== Bos taurus CYBRD1, Cytochrome b reductase 1 ==

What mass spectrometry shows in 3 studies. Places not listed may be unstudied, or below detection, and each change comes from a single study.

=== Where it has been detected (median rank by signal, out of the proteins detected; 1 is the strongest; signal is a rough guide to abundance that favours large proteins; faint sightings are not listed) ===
• 8-12 cell embryo	rank 1000 of 1600 (1 study)
• myoblasts	rank 2600 of 4800 (1 study)

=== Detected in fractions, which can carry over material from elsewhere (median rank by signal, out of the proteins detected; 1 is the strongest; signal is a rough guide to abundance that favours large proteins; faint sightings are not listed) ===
• uterine fluid, extracellular vesicles	rank 450 of 2100 (1 study)

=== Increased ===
• primary bovine myoblast lines derived from skeletal muscle and expanded in culture; conventional differentiation medium vs undifferentiated myoblasts in myoblast medium: 2.7x (n=2)